Red blood cell metabolites in iron-loaded mice after 8 Gy total-body irradiation versus no irradiation

Mice received intravenous iron dextran, a model of the iron overload seen in chronically transfused patients, and were then given total-body gamma irradiation from caesium-137, split into two fractions three hours apart. Red blood cells were extracted four days after irradiation and compared with cells from iron-loaded mice that were not irradiated. Doses in this range ablate the bone marrow, so production of new red cells stops.

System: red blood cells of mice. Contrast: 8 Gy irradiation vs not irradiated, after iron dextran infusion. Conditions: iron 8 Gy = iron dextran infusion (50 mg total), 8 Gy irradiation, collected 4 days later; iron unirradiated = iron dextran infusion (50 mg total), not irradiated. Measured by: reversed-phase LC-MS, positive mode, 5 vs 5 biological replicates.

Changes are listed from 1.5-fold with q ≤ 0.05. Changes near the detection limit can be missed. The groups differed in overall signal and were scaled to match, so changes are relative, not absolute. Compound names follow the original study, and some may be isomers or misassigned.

Of 98 compounds tested, 3 were higher and 10 lower in “iron 8 Gy” than in “iron unirradiated”.

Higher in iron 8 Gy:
Homocysteine; 3-fold, 5/5 agree
Phosphate; 1.9-fold, 5/5 agree
Tyrosine; 1.7-fold, 5/5 agree

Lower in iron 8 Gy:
Spermidine; 7.6-fold, 5/5 agree
Hypoxanthine; 5.6-fold, 5/5 agree
Inosine; 4.7-fold, 4/4 agree
CAR 8:0; 3.7-fold, 5/5 agree
CAR 10:1; 3.3-fold, 5/5 agree
Spermine; 3.2-fold, 5/5 agree
Indolepyruvic acid; 1.8-fold, 5/5 agree
Anthranilic acid; 1.8-fold, 5/5 agree
Putrescine; 1.7-fold, 5/5 agree
CAR 3:0; 1.6-fold, 5/5 agree

Spermidine, spermine and putrescine all fall, and spermidine falls most sharply. Inosine, hypoxanthine and the medium-chain acylcarnitines CAR 8:0 and CAR 10:1 also decrease, while homocysteine rises. Young red cells and reticulocytes carry more polyamines, so part of this pattern may reflect an older circulating cell population after marrow ablation rather than a change within each cell.